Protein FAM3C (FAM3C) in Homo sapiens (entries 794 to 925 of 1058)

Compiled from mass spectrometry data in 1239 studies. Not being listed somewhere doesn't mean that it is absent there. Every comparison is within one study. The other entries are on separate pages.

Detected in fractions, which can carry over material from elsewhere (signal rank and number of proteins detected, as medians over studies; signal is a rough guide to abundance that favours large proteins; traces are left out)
• SH-SY5Y cells, cell surface; no. 540 of 2300 (1 study)
• mesenchymal stromal cells, extracellular vesicles; no. 530 of 2200 (1 study)
• SK-N-BE(2)-C cells, plasma membrane; no. 810 of 4900 (1 study)
• hippocampus, lysis buffer extract; no. 770 of 4300 (1 study)
• hippocampus, RIPA buffer extract; no. 770 of 4200 (1 study)
• fibroblasts, organelles (Homo sapiens with Murine respirovirus); no. 970 of 6700 (1 study)
• SUP-B15 cells, cell surface; no. 590 of 2300 (1 study)
• A549 cells, late endosomes (Homo sapiens with Influenza A virus); no. 1100 of 7200 (1 study)
• pancreatic cancer cell lines, cell surface; no. 750 of 3600 (1 study)
• Caco-2 cells, membranes; no. 650 of 2600 (1 study)
• fibroblasts, mitochondria; no. 630 of 2300 (1 study)
• 16HBE14o- cells, microvesicles; no. 800 of 3800 (1 study)
• ASC52telo cells, extracellular vesicles; no. 800 of 3700 (1 study)
• SEM cells, cell surface; no. 640 of 2400 (1 study)
• HEK293T cells, microsomes; no. 1100 of 6400 (1 study)
• L363 cells, cell surface; no. 720 of 3000 (1 study)
• retina, RIPA buffer extract; no. 970 of 4600 (1 study)
• virions (Zaire ebolavirus with Homo sapiens); no. 830 of 3300 (1 study)
• ascites, extracellular vesicles; no. 780 of 2900 (1 study)
• BEAS-2B cells, cytoplasm; no. 920 of 3800 (1 study)
• PNT2 cells, membranes; no. 830 of 3000 (1 study)
• NBL-S cells, plasma membrane; no. 1100 of 4800 (1 study)
• HEK293 cells, soluble fraction; no. 1100 of 4300 (1 study)
• vascular smooth muscle cells, extracellular vesicles; no. 1100 of 3900 (1 study)
• NLF cells, plasma membrane; no. 1200 of 4300 (1 study)
• NGP cells, plasma membrane; no. 1400 of 5500 (1 study)
• LAPC-4 cells, extracellular vesicles; no. 1500 of 5600 (1 study)

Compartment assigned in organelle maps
• Golgi apparatus (UniProt gives secreted and cytoplasmic vesicle); U2OS cells, MRC-5 cells, fibroblasts, iNeurons, CFBE41o- cells
• golgi apparatus (UniProt gives secreted and cytoplasmic vesicle); Flp-In 293 cells, liver, HEK293 cells, SGBS adipocytes, CFBE41o- cells
• Golgi apparatus, including endosome and lysosome (UniProt gives secreted and cytoplasmic vesicle); HCC827 cells, MCF7 cells, NCI-H322 cells, U251 cells

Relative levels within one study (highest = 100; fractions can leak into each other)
• pancreas cancer cell lines 100, upper aerodigestive tract cancer cell lines 65, central nervous system cancer cell lines 62, esophagus cancer cell lines 52, down to bone cancer cell lines 23
• HCC70 cells 100, HCC1954 cells 90, SK-BR-3 cells 88, HCC1569 cells 57, down to MCF7 cells 36
• HCC38 cells 100, HCC1143 cells 99, HCC1419 cells 63, BT-20 cells 57, down to T47D cells 39
• MDA-MB-231 cells 100, SUM185PE cells 85, HCC1937 cells 79, MDA-MB-468 cells 56, down to HCC1599 cells 38
• A-498 cells 100, Caki-2 cells 65, Caki-1 cells 47, ACHN cells 46, down to ECRF24 cells 25
• SUP-B15 cells cell surface 100, SEM cells cell surface 86, TOM-1 cells cell surface 59, BV-173 cells cell surface 53, down to BEL-1 cells cell surface 7
• SD-1 cells 100, NB4 cells 56, SKM-1 cells 52, HL-60 cells 46, down to SET-2 cells 18
• TALL-104 cells 100, COG-LL-356h cells 72, MHH-CALL-2 cells 65, TANOUE cells 64, down to ALL-SIL cells 21
• TT cells 100, SU.86.86 cells 58, COR-L24 cells 31, KYSE-270 cells 22
• MKN cells 100, NUGC cells 28
• CAL-33 cells 100, SK-N-AS cells 58, HEK293T cells 39, Jurkat cells 17
• stromal vascular fraction 100, white adipose tissue 44, adipocytes 26
• HCT116 cells 100, RPE1 cells 51, HEK293T cells 21, U2OS cells 21
• SNU-387 cells 100, SNU-182 cells 32, Huh7 cells 23, PH5CH hepatocytes 15, down to Hep3B cells 5
• A431 cells 100, NCI-H1975 cells 94, SK-MEL-2 cells 60, NCI-H2030 cells 45, down to K562 cells 15
• AsPC-1 cells 100, Panc 10.05 cells 47, HPAC cells 43, SW1990 cells 39, down to MIA PaCa-2 cells 5
• SNU-387 cells 100, SNU-182 cells 32, Huh7 cells 24, PH5CH cells 16, down to Hep3B cells 5
• NCI-H1975 cells culture medium 100, NCI-H1437 cells culture medium 10, NCI-H23 cells culture medium 5
• GIN31 cells membranes 100, GIN8 cells membranes 34, GIN28 cells membranes 30, astrocytes membranes 24
• CaOV3 cells 100, OVSAHO cells 96, KURAMOCHI cells 93, JHOC-5 cells 67, down to A2780 cells 27
• MDA-MB-231 cells 100, MCF10A cells 51, BT-549 cells 22
• terminal ileum 100, distal colon 48, proximal colon 44
• fractions of HEK293T cells: REEP5-positive ER membrane vesicles 100, microsomes 22, whole 6
• fractions of HEK293T cells: SEC61b-positive ER membrane vesicles 100, microsomes 54, whole 21
• fractions of MDA-MB-231 cells: motile vesicles 100, large extracellular vesicles 47, blebbisomes 26, small extracellular vesicles 15

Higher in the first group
• 6 Gy irradiation (48 h) vs untreated, in PBRM1 knockout cells — human 1BR3-hTERT immortalized fibroblasts — 1.5x (n=2)
• NS1 G184R vs NS1 G184 virus (dsRNA-binding mutant, F103/M106 background) — human A549 cells — 2.1x (n=6)
• RTCB knockout vs non-targeting control, both pre-treated with interferon alpha — human A549 lung adenocarcinoma cells pre-treated with interferon alpha — 1.8x (n=4)
• osteogenic induction for 14 days vs growth medium (day 0), mock control cells — human ASC/TERT1 adipose-derived mesenchymal stem cells carrying an empty vector — 2.6x (n=3)
• SARS-CoV-2 infection vs mock — primary human brain astrocytes cultured from healthy cortical tissue — 1.5x (n=3)
• CHIR99021 vs untreated — concentrated conditioned medium of human bone marrow-derived multipotent stromal cells cultured in serum-free medium — 2.1x (n=4)
• CHIR99021 plus IFN-gamma vs untreated — concentrated conditioned medium of human bone marrow-derived multipotent stromal cells cultured in serum-free medium — 2.2x (n=4)
• CHIR99021 plus IFN-gamma vs IFN-gamma alone — concentrated conditioned medium of human bone marrow-derived multipotent stromal cells cultured in serum-free medium — 1.6x (n=4)
• anoxia vs 20% oxygen — cultured human bone marrow mesenchymal stem cells — 1.7x (n=3)
• ischemia vs 20% oxygen — cultured human bone marrow mesenchymal stem cells — 1.8x (n=3)
• triple-negative breast tumor vs matched adjacent non-tumor tissue — surgically resected breast tissue from patients with triple-negative breast cancer — 1.9x (n=9)
• SARS-CoV infection vs mock, both vehicle-treated — primary normal human bronchial epithelial cells (NHBE) grown in culture — 1.6x (n=6)
• SARS-CoV-2 infection vs mock, both vehicle-treated — primary normal human bronchial epithelial cells (NHBE) grown in culture — 2.1x (n=6)
• 0.1% blood spike-in vs no blood — cerebrospinal fluid from human donors — 2x (n=4)
• 1% O2 vs 20% O2 for 7 days — primary human coronary artery endothelial cells cultured for 7 days — 1.5x (n=5)
• cortical organoids (IDMA medium) vs undifferentiated iPSCs — 10-week cortical organoids differentiated from human induced pluripotent stem cells vs human induced pluripotent stem cells (UCLiOO017-A-1 line) — 2.2x (n=3)
• cortical organoids (BrainPhys medium) vs undifferentiated iPSCs — 10-week cortical organoids differentiated from human induced pluripotent stem cells vs human induced pluripotent stem cells (UCLiOO017-A-1 line) — 1.6x (n=3)
• FBL knockdown vs scrambled control, 48 h — cultured human cells — 1.5x (n=3)
• FBL knockdown vs scrambled control, 96 h — cultured human cells — 1.8x (n=3)
• leader vs follower subpopulation — conditioned medium of human H1299 leader subpopulation cells vs conditioned medium of human H1299 follower subpopulation cells — 2.2x (n=4)
• active eosinophilic esophagitis vs controls without active disease — esophageal biopsies from people — 1.8x (n=15)
• Barrett's esophagus vs normal esophagus — esophageal biopsies from humans — 2.9x (n=5)
• LYSET knockout vs wild type — lysosomes purified from human HEK293T cells — 3.1x (n=3)
• MARCHF6 knockout vs non-targeting control — human HEK293T cells — 1.4x (n=3)
• serum-free substitute vs fetal bovine serum at seeding, 1 week culture — 3D spheroids of primary human hepatocytes — 1.7x (n=4)
• serum-free substitute vs fetal bovine serum at seeding, 2 weeks culture — 3D spheroids of primary human hepatocytes — 1.7x (n=4)
• serum-free substitute vs fetal bovine serum at seeding, 3 weeks culture — 3D spheroids of primary human hepatocytes — 2x (n=4)
• vaccinia virus infection (18 h) vs mock — human HFFF-TERT fibroblasts, cell-surface glycoprotein enrichment — 2.3x (n=2)
• HCMV lacking UL148 vs wild-type HCMV — cell surface of human HF-TERT fibroblasts infected with HCMV for 72 h — 1.7x (n=2)
• HCMV lacking UL148 and UL148D vs wild-type HCMV — cell surface of human HF-TERT fibroblasts infected with HCMV for 72 h — 2.1x (n=2)
• Torin2 (24 h) vs DMSO — human HMC3 microglial cells — 1.7x (n=3)
• miR-940 overexpression vs control pre-miR transfection — human HT-1080 fibrosarcoma cells — 2x (n=4)
• ATG12 knockout vs wild type — day-12 induced neurons derived from human H9 embryonic stem cells — 1.4x (n=4)
• day 40 neurons vs undifferentiated iPSCs — human iPSC-derived NGN2-induced glial-free excitatory neurons (igNeurons) differentiated from iPSCs — 1.7x (n=3)
• ATG12 knockout vs wild type — human H9 embryonic stem cell-derived induced neurons at day 20 of differentiation — 1.6x (n=4)
• aneurysm tissue without thrombus vs control aorta — infrarenal abdominal aorta tissue from human adults — 1.5x (n=5)
• day 17 of differentiation vs day 0 — human induced pluripotent stem cells differentiated into keratinocytes in culture — 3.3x (n=5)
• day 4 of differentiation vs day 0 iPSCs — human Ff-I01 iPSCs differentiated into hepatocyte-like cells in 2D culture — 1.8x (n=2)
• day 7 of differentiation vs day 0 iPSCs — human Ff-I01 iPSCs differentiated into hepatocyte-like cells in 2D culture — 2x (n=3)
• day 9 of differentiation vs day 0 iPSCs — human Ff-I01 iPSCs differentiated into hepatocyte-like cells in 2D culture — 2x (n=3)
• day 11 of differentiation vs day 0 iPSCs — human Ff-I01 iPSCs differentiated into hepatocyte-like cells in 2D culture — 2.6x (n=3); this study has 3 more such comparisons
• apical-out suspension culture vs Matrigel culture, both in differentiation medium for 6 days — human jejunal enteroids derived from adult stem cells — 2x (n=4)
• CTL019 CAR-T cells (3 days) vs no CAR-T cells, non-targeting control — human JeKo-1 mantle cell lymphoma cells with CRISPR activation — 2x (n=3)
• chronic BRAF-inhibitor resistant vs parental, both DMSO-treated — human K029A melanoma cells — 1.8x (n=3)
• CDS2 knockout vs control sgRNA — human K562 leukemia cells — 2.6x (n=4)
• ATP6V1E1 knockdown vs non-targeting control — lysosomes isolated by Lyso-IP from human K562 CRISPRi cells (total lysosomal extract) — 1.6x (n=3)
• aortic valve stenosis vs mitral valve regurgitation — left ventricular myocardial tissue of human adults — 1.5x (n=17)
• hepatocellular carcinoma tumor vs adjacent non-tumor tissue — liver tissue from patients with hepatocellular carcinoma — 2x (n=124)
• hepatocellular carcinoma tumor vs matched adjacent non-tumor tissue — liver tissue of hepatocellular carcinoma patients — 2.1x (n=8)
• hepatocellular carcinoma tumor vs adjacent non-tumorous liver — immune cell-depleted cell pellets (tumor, hepatocyte and stromal cells) from liver tissue of patients with hepatocellular carcinoma — 2.2x (n=29)
• LNCaP prostate cancer cells vs benign RWPE-1 cells, both in MEM — human LNCaP prostate cancer cells vs human RWPE-1 benign prostate epithelial cells — 1.6x (n=3)
• 10 nM R1881 vs ethanol vehicle — human LNCaP cells grown in charcoal-stripped serum medium — 1.7x (n=3)
• lung tumor vs normal tumor-adjacent tissue — lung tissue of non-small cell lung cancer patients — 1.8x (n=25)
• CL1-5 cell line vs CL1-0 cell line — membrane proteins from human lung adenocarcinoma cell lines — 1.9x (n=3)
• FGF2 (24 h) vs control — human MCF-7 breast cancer cells — 1.9x (n=3)
• STARD7 shRNA knockdown vs control shRNA — human MCF7 breast cancer cells — 1.9x (n=3)
• cisplatin-resistant vs cisplatin-sensitive — human MDA-MB-231 triple-negative breast cancer cells — 1.6x (n=3)
• palbociclib (7 days) vs DMSO, in serum-containing medium — human MDA-MB-231 breast cancer cells — 1.4x (n=2)
• palbociclib (7 days) vs DMSO, serum-free medium for the last 24 h — human MDA-MB-231 breast cancer cells — 1.4x (n=3)
• MDA-MB-231 triple-negative breast cancer cells vs non-tumorigenic MCF-10A cells — human MDA-MB-231 breast cancer cells vs human MCF-10A breast epithelial cells — 2x (n=9)
• radioresistant vs parental (radiosensitive) — human MDA-MB-231 triple-negative breast cancer cells — 1.7x (n=3)
• MMP15 siRNA vs control siRNA — conditioned medium of human MIA PaCa-2 cells — 1.9x (n=3)
• CAF-induced MDSC vs immature dendritic cells — monocyte-derived myeloid cells from healthy human blood donors — 1.9x (n=3)
• IGF1 supplementation vs none, day 3 of differentiation — primary human myotubes differentiated in culture from skeletal muscle myoblasts in serum-free medium — 4x (n=4)
• IGF1 supplementation vs none, day 5 of differentiation — primary human myotubes differentiated in culture from skeletal muscle myoblasts in serum-free medium — 2.6x (n=4)
• IGF1 supplementation vs none, day 7 of differentiation — primary human myotubes differentiated in culture from skeletal muscle myoblasts in serum-free medium — 1.9x (n=4)
• IGF1 supplementation vs none, day 8 of differentiation — primary human myotubes differentiated in culture from skeletal muscle myoblasts in serum-free medium — 1.8x (n=4); this study has 4 more such comparisons
• HPV8-E7 wild type vs empty vector — culture supernatant of human N/TERT keratinocytes grown on fibronectin — 1.6x (n=6)
• JWJ-01-306 (5 days) vs DMSO — human pancreatic ductal adenocarcinoma cells — 2x (n=3)
• sotorasib plus JWJ-01-306 vs sotorasib alone (5 days) — human pancreatic ductal adenocarcinoma cells — 1.7x (n=3)
• day 59 duct-like organoids vs day 13 pancreatic progenitors — pancreatic cells differentiated in vitro from human embryonic stem cell line HUES8 — 2.1x (n=3)
• long-term zinc treatment vs untreated — human PC-3 prostate cancer cells — 1.9x (n=3)
• PC3 prostate cancer cells vs benign RWPE-1 cells, both in MEM — human PC3 prostate cancer cells vs human RWPE-1 benign prostate epithelial cells — 2.4x (n=3)
• IL-1β priming vs unprimed — conditioned medium of placenta-derived mesenchymal stromal cells from human donors — 1.7x (n=3)
• day 18 vs day 0 of neuronal induction, 3D culture — human ReNcell neural stem cells differentiated into neurons — 1.5x (n=2)
• miR-143 mimic vs scrambled control miRNA — primary human retinal endothelial cells — 1.7x (n=4)
• palbociclib 6 days vs 2 days — human RPE1 cells arrested in G1 with palbociclib — 1.4x (n=3)